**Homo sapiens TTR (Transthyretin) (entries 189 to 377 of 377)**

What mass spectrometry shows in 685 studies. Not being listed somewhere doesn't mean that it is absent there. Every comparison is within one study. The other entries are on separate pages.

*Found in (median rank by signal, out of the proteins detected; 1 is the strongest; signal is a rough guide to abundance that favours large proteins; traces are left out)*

* craniopharyngioma | #1000 of 3600 (1 study)
* chorionic villus | #450 of 680 (1 study)
* primary hepatocytes | #990 of 3300 (2 studies, 770 to 1200)
* olfactory bulb | #930 of 2700 (1 study)
* esophagus | #1200 of 4600 (4 studies, 600 to 1800)
* amnion | #850 of 2100 (1 study)
* pancreatic tumor stroma | #820 of 1900 (1 study)
* thyroid | #840 of 1900 (3 studies, 180 to 1000)
* intestine | #950 of 2400 (2 studies, 140 to 1800)
* frontal cortex | #1200 of 3700 (4 studies, 880 to 2000)
* hepatocytes | #1200 of 3500 (7 studies, 660 to 1400)
* ovary | #1000 of 2300 (1 study)
* decidua | #920 of 1900 (1 study)
* cerebellum | #1200 of 3300 (3 studies, 1000 to 1700)
* tonsil | #1300 of 3600 (2 studies, 520 to 2100)
* nasal mucosa | #1100 of 2400 (2 studies, 180 to 2000)
* premotor cortex | #1400 of 3700 (1 study)
* metastatic pancreatic ductal adenocarcinoma tumor | #1900 of 7000 (1 study)
* blood platelets | #1100 of 2600 (4 studies, 280 to 1700)
* lung airway cells | #870 of 1500 (1 study)
* blood neutrophils | #1400 of 3900 (8 studies, middle half 1300 to 1800)
* mobilized peripheral blood CD34+ cells | #2100 of 8300 (1 study)
* CD4+CCR6+ T cells | #1700 of 5000 (1 study)
* cerebral cortex | #1800 of 5500 (5 studies, 51 to 2400)
* prefrontal cortex | #1700 of 5100 (2 studies, 570 to 2900)
* colorectal adenoma | #1800 of 5200 (2 studies, 1400 to 2100)
* neutrophils | #1400 of 3200 (3 studies, 280 to 1700)
* endometrium | #1600 of 4000 (1 study)
* tumor | #2000 of 6200 (1 study)
* lung alveoli | #1000 of 1700 (1 study)
* bone marrow plasma cells | #1600 of 3900 (1 study)
* duodenum | #980 of 1500 (1 study)
* ascending colon | #1200 of 2300 (1 study)
* jejunal enterocytes | #2000 of 6200 (1 study)
* sperm | #2000 of 5300 (2 studies, 45 to 3900)
* dorsolateral prefrontal cortex | #1400 of 2800 (1 study)
* gastric tumor tissue immune cells | #1100 of 1600 (1 study)
* seminal vesicle | #1200 of 1800 (1 study)
* spleen | #1600 of 3200 (1 study)
* appendix | #1300 of 2000 (1 study)
* pancreatic tumor epithelium | #1600 of 3200 (1 study)
* esophageal epithelium | #1500 of 2500 (1 study)
* epidermis | #1500 of 2600 (1 study)
* medulla oblongata | #1600 of 2900 (1 study)
* Ewing sarcoma xenograft tumors (Homo sapiens with Mus musculus) | #2300 of 5600 (1 study)
* entorhinal cortex | #2200 of 4800 (1 study)
* exocrine pancreas | #2700 of 6700 (1 study)
* colon goblet cells | #2800 of 6800 (1 study)
* monocytes | #2100 of 3900 (1 study)
* AML cells | #2800 of 6000 (1 study)
* peripheral blood mononuclear cells | #2900 of 6300 (3 studies, 240 to 3700)
* liver spheroids | #2200 of 3700 (2 studies, 790 to 3700)
* leukemic stem/progenitor cells | #3300 of 7800 (1 study)
* substantia nigra | #2600 of 4800 (3 studies, 630 to 2600)
* pleura | #2800 of 5500 (1 study)
* middle temporal gyrus | #2200 of 3200 (1 study)
* honeycomb cyst airway | #2400 of 3500 (1 study)
* white matter | #3000 of 5200 (2 studies, 1500 to 4500)
* testis | #3300 of 5700 (1 study)
* skin tumor | #3600 of 6500 (1 study)
* peripheral blood leukemia cells | #3500 of 5700 (2 studies, 3100 to 3800)
* Burkitt lymphoma tumor | #3300 of 4900 (1 study)
* CD4+ T cells | #5000 of 7700 (1 study)

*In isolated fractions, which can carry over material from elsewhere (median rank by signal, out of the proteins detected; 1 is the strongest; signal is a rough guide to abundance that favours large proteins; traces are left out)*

* blood plasma, perchloric acid-soluble fraction | #6 of 660 (1 study)
* vitreous humor, depleted of abundant proteins | #5 of 210 (1 study)
* aqueous humor, depleted of abundant proteins | #8 of 530 (1 study)
* skin, amyloid fibril extract | #17 of 1900 (1 study)
* blood serum, pH 3 aqueous phase fraction | #5 of 130 (1 study)
* cerebrospinal fluid, extracellular vesicles | #24 of 1300 (1 study)
* cord blood plasma, depleted of abundant proteins | #10 of 140 (1 study)
* cerebrospinal fluid, depleted of abundant proteins | #24 of 730 (4 studies, 11 to 63)
* palmar fascia, decellularized extracellular matrix | #25 of 430 (1 study)
* blood serum, depleted of abundant proteins | #26 of 390 (18 studies, middle half 13 to 40)
* blood plasma, low molecular weight peptides | #7 of 26 (1 study)
* blood serum, pH 7 aqueous phase fraction | #18 of 170 (1 study)
* aorta, anion exchange early peak | #48 of 1200 (1 study)
* ascites, depleted of abundant proteins | #30 of 420 (1 study)
* cerebrospinal fluid, bead-enriched fraction | #44 of 880 (1 study)
* blood plasma, depleted of abundant proteins | #35 of 540 (37 studies, middle half 13 to 53)
* kidney machine perfusate, depleted of abundant proteins | #37 of 600 (1 study)
* blood plasma, HDL | #23 of 200 (1 study)
* wound fluid, peptide fraction (<30 kDa filtrate) | #53 of 840 (1 study)
* blood plasma, extracellular vesicles | #59 of 810 (13 studies, middle half 40 to 74)
* dental calculus, insoluble fraction (microbial community with Homo sapiens) | #36 of 290 (1 study)
* amniotic fluid, extracellular vesicles | #120 of 3400 (3 studies, 81 to 770)
* blood serum, pH 7 detergent phase fraction | #29 of 170 (1 study)
* primary hepatocytes, culture medium | #69 of 870 (1 study)
* wastewater, soluble fraction (Homo sapiens with Sus scrofa with Gallus gallus with Bos taurus with Rattus norvegicus with Mus musculus) | #65 of 620 (1 study)
* blood serum, pH 3 detergent phase fraction | #32 of 140 (1 study)
* platelet-rich fibrin bioink secretome, secretome | #33 of 130 (1 study)
* ascites, soluble fraction | #57 of 380 (1 study)
* urine, light chain extract | #42 of 160 (1 study)
* aorta, whole extract | #130 of 1200 (1 study)
* ascites, extracellular vesicles | #150 of 1600 (2 studies, 110 to 190)
* blood serum, extracellular vesicles (Homo sapiens with Mycobacterium tuberculosis) | #74 of 390 (1 study)
* aortic valve, core matrisome extract | #100 of 740 (1 study)
* blood serum, pH 11 aqueous phase fraction | #52 of 180 (1 study)
* musculoskeletal amyloidoma, Congo red-positive regions | #63 of 260 (1 study)
* hemodialysis filter membrane eluate, eluate | #140 of 1000 (1 study)
* retinal pigment epithelium, mitochondria-enriched fraction | #300 of 4100 (1 study)
* pericardial fluid, depleted of abundant proteins | #98 of 380 (1 study)
* blood serum, extracellular vesicles | #130 of 580 (2 studies, 65 to 200)
* aorta, anion exchange late peak | #190 of 1200 (1 study)
* urine, extracellular vesicles | #230 of 1700 (7 studies, 10 to 320)
* atherosclerotic plaque, culture medium | #120 of 470 (1 study)
* platelets, secretome | #260 of 1900 (1 study)
* HepG2 cells, culture medium | #200 of 1100 (1 study)
* bone marrow, extracellular vesicles | #200 of 950 (1 study)
* carotid atherosclerotic plaque, extracellular vesicles | #200 of 900 (1 study)
* leukocyte- and platelet-rich fibrin, culture medium | #200 of 900 (1 study)
* bronchoalveolar lavage fluid, depleted of abundant proteins | #200 of 720 (1 study)
* amniotic fluid, depleted of abundant proteins (Homo sapiens with Human cytomegalovirus) | #240 of 960 (1 study)
* stomach, ultrafiltrate below 10 kDa | #380 of 1700 (1 study)
* glomerulus, extracellular matrix-enriched fraction | #310 of 1100 (1 study)
* kidney tubulointerstitium, extracellular matrix-enriched fraction | #380 of 1500 (1 study)
* retina, lysis buffer extract | #660 of 4400 (1 study)
* lung, soluble fraction | #570 of 2300 (1 study)
* aorta, heparin cation exchange peak | #520 of 1900 (1 study)
* liver, microsomes | #780 of 3800 (1 study)
* retina, RIPA buffer extract | #1000 of 4600 (1 study)
* hippocampus, lysis buffer extract | #1300 of 4300 (1 study)

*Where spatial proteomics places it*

* nucleus (UniProt gives secreted and cytoplasm) | NCI-H727 cells

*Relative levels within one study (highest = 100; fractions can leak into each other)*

* hepatocytes 100, Kupffer cells 51
* dorsal subventricular zone 100, cerebellar cortex 32, cerebral cortex 28, lateral ganglionic eminence 26, down to striatum 15
* gastric tumor stroma 100, gastric tumor tissue immune cells 25
* blood plasma 100, dermal interstitial fluid 21, red blood cells 1
* fractions of aorta: anion exchange early peak 100, whole extract 19, anion exchange late peak 5
* fractions of aorta: whole extract 100, heparin cation exchange peak 11, anion exchange late peak 10

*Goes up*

* Alzheimer's disease vs age-matched controls [angular gyrus of human brain, sarkosyl-insoluble fraction]: 1.7-fold (n=44)
* severe calcific aortic stenosis vs non-stenotic controls [aortic valve tissue from human patients]: 1.8-fold (n=9)
* MIS-C fully recovered vs MIS-C acute stage [blood plasma of children]: 3.6-fold (n=8)
* 3 months after liposomal amphotericin B treatment vs active disease before treatment [plasma-derived extracellular vesicles from patients with visceral leishmaniasis]: 2.1-fold (n=3, technical repeats)
* second vs first blood sample during COVID-19 hospitalization [serum of adults hospitalized with severe COVID-19]: 1.8-fold (n=27)
* third vs first blood sample during COVID-19 hospitalization [serum of adults hospitalized with severe COVID-19]: 2.1-fold (n=23)
* spinal muscular atrophy under nusinersen (T4) vs control [cerebrospinal fluid of children and adolescents]: 1.5-fold (n=13)
* cerebral amyloid angiopathy vs non-demented controls (Braak 0-3) [frontal cortex tissue homogenates from human donors]: 1.9-fold (n=5)
* ATTR amyloidosis vs AL amyloidosis [formalin-fixed paraffin-embedded endomyocardial biopsies from human heart]: 10-fold (n=28)
* non-peripartum cardiomyopathy vs healthy donors [left ventricular myocardium of adult women]: 1.7-fold (n=4)
* serum-free substitute vs fetal bovine serum at seeding, 2 weeks culture [3D spheroids of primary human hepatocytes]: 1.7-fold (n=4)
* serum-free substitute vs fetal bovine serum at seeding, 3 weeks culture [3D spheroids of primary human hepatocytes]: 2.1-fold (n=4)
* aneurysm tissue without thrombus vs control aorta [infrarenal abdominal aorta tissue from human adults]: 3-fold (n=5)
* HFrEF without right ventricular dysfunction vs non-failing donor hearts [left ventricular myocardium of human hearts]: 2-fold (n=10)
* HFrEF with right ventricular dysfunction vs non-failing donor hearts [left ventricular myocardium of human hearts]: 2.6-fold (n=10)
* CKD stage 3 vs healthy controls [urine of adult people]: 4.9-fold (n=6)
* CKD stage 5 vs healthy controls [urine of adult people]: 11-fold (n=6)
* CKD stage 5 vs CKD stage 1 [urine of adult people]: 4.9-fold (n=9)
* recipients 4 weeks after transplantation vs donors before transplantation [urine of people in living kidney transplantation]: 6.6-fold (n=23)
* reconditioning with whole blood vs decellularized [tissue-engineered human veins]: 5.9-fold (n=15)
* osteoblastic vs osteolytic prostate cancer bone metastasis [decalcified lumbar vertebral cancellous bone from human cadavers]: 1.6-fold (n=14)

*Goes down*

* adrenocortical tumour vs normal adrenal tissue [adrenal gland tissue from children]: 1.6-fold (n=32)
* caloric restriction vs baseline diet [blood plasma of healthy normal-weight young men]: 1.5-fold (n=10)
* MIS-C acute stage vs febrile viral infection [blood plasma of children]: 2-fold (n=16)
* 5 days after vs before partial hepatectomy, patients without liver failure [extracellular vesicles pelleted from blood plasma of hepatocellular carcinoma patients undergoing partial hepatectomy]: 9.5-fold (n=3)
* sepsis vs healthy [serum from children, depleted of the 12 most abundant proteins]: 4.8-fold (n=8)
* ARDS vs healthy controls [serum from human adults]: 4.3-fold (n=5)
* triple-negative breast tumor vs matched adjacent non-tumor tissue [surgically resected breast tissue from patients with triple-negative breast cancer]: 3.5-fold (n=9)
* 1% blood spike-in vs no blood [cerebrospinal fluid from human donors]: 1.8-fold (n=4)
* primary colorectal cancer tumour vs normal colon tissue [formalin-fixed paraffin-embedded tissue from colorectal cancer patients]: 1.9-fold (n=16)
* colorectal cancer tumor vs adjacent normal tissue [colon tissue from colorectal cancer patients]: 1.9-fold (n=45)
* neoplastic parenchyma vs histologically healthy acinar parenchyma [microdissected parenchymal regions of pancreas from pancreatic ductal adenocarcinoma patients]: 2.4-fold (n=9)
* invasive carcinoma vs FOXJ1-negative epithelium [laser-microdissected epithelial cells from human fallopian tube lesions and high-grade serous carcinoma]: 2-fold (n=6)
* chromophobe renal cell carcinoma tumour vs adjacent healthy kidney tissue [adjacent non-tumour kidney tissue from patients with chromophobe renal cell carcinoma]: 2.2-fold (n=10)
* severe alcohol-related hepatitis vs healthy liver [RIPA-soluble protein fraction of human liver tissue]: 3.9-fold (n=11)
* lung tumor vs normal tumor-adjacent tissue [lung tissue of non-small cell lung cancer patients]: 1.7-fold (n=25)
* psoriatic lesional skin vs healthy skin [skin biopsies of human volunteers and psoriasis patients]: 2-fold (n=5)
* lesional vs normally looking skin of psoriasis patients [skin biopsies of human volunteers and psoriasis patients]: 1.7-fold (n=5)
* abrocitinib 4 weeks vs before treatment, lesional skin [skin tape strips from adults with moderate-to-severe atopic dermatitis, abrocitinib arm]: 2.7-fold (n=11)

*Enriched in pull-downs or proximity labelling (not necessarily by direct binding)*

* OxPAPC liposome pull-down vs PAPC liposome pull-down, CHAPS eluate [streptavidin-bead pull-downs from pooled human blood plasma]: 2.5-fold (n=3)

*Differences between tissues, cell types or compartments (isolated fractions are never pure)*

* anion exchange late peak vs protein extract [guanidine-HCl extracts of thoracic aortic aneurysm tissue from patients]: 3-fold lower (n=3)
* anion exchange early peak vs protein extract [guanidine-HCl extracts of thoracic aortic aneurysm tissue from patients]: 4-fold higher (n=3)
* anion exchange late peak vs early peak [guanidine-HCl extracts of thoracic aortic aneurysm tissue from patients]: 11-fold lower (n=3)
* heparin cation exchange peak vs protein extract [guanidine-HCl extracts of thoracic aortic aneurysm tissue from patients]: 11-fold lower (n=4)
* EV-rich SEC fraction vs bulk protein SEC fraction [Homo sapiens ascites]: 7.5-fold lower (n=12)
* extracellular vesicles vs neat plasma [Homo sapiens blood plasma]: 4-fold lower (n=2, technical repeats)
* density fraction 7 (mitochondria-enriched EVs) vs fraction 4 (endo-lysosomal-enriched EVs) [extracellular vesicles isolated by density gradient from postmortem brain tissue of individuals with Alzheimer's disease]: 2.8-fold lower (n=8)
* density fraction 8 vs fraction 1 [extracellular vesicles isolated by density gradient from postmortem brain tissue of individuals with Alzheimer's disease]: 4.1-fold lower (n=5)
* immune-enriched vs tumor-enriched cellular neighborhood [archival FFPE triple-negative breast cancer tissue, laser-microdissected cellular neighborhoods]: 5-fold higher (n=4)
* isolated cerebral vessels vs bulk cortical tissue [cortical brain tissue of healthy adult humans]: 1.9-fold lower (n=4)
* cerebrospinal fluid vs blood plasma, medulloblastoma patients [Homo sapiens extracellular vesicles]: 35-fold higher (n=3)
* dermal interstitial fluid vs blood plasma [Homo sapiens]: 4.4-fold lower (n=5)
* fibroblastic foci vs IPF alveoli [laser-capture microdissected formalin-fixed lung tissue from humans]: 2.1-fold higher (n=12)
* yellow vs red HAVOC partition [FFPE IDH-wild-type glioblastoma tissue sections]: 2.5-fold higher (n=3)
* hepatic stellate cells vs hepatocytes [Homo sapiens]: quantified only in Hepatocytes (n=3)
* liver sinusoidal endothelial cells vs hepatocytes [Homo sapiens]: quantified only in Hepatocytes (n=3)
* blood vessels vs alveoli [laser-microdissected formalin-fixed paraffin-embedded lung sections from people with idiopathic pulmonary fibrosis]: 2.2-fold higher (n=3)
* islets vs exocrine tissue, non-pregnant [Homo sapiens]: 29-fold higher (n=6)
* stroma vs tumor epithelium [Homo sapiens]: 2.1-fold higher (n=15)
* red blood cells vs dermal interstitial fluid [Homo sapiens]: 260-fold lower (n=5)
* spinal cord vs cerebral cortex [formalin-fixed paraffin-embedded mid-gestation human fetal brain tissue (14-16 gestational weeks)]: 1.9-fold lower (n=6)